## SULTR4;1 (Sulfate transporter 4.1, chloroplastic) in Arabidopsis thaliana

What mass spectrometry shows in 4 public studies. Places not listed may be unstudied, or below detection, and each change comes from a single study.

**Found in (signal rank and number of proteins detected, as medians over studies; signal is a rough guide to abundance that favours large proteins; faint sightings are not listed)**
whole plant | rank 4800 of 10000 (1 study)

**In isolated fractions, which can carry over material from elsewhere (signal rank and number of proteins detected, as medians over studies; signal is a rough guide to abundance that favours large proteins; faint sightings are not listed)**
root, plasma membrane | rank 1300 of 4800 (1 study)

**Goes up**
Arabidopsis thaliana plants; nitrogen starvation vs control with nitrogen, in atg8 nine-gene mutant: quantified only in atg8 N starvation (n=4)

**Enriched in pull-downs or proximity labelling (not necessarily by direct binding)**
streptavidin pull-downs from roots of Arabidopsis thaliana seedlings fed biotin; CASP1-TurboID vs plasma membrane TurboID (SYP122): quantified only in CASP1-TurboID (n=3)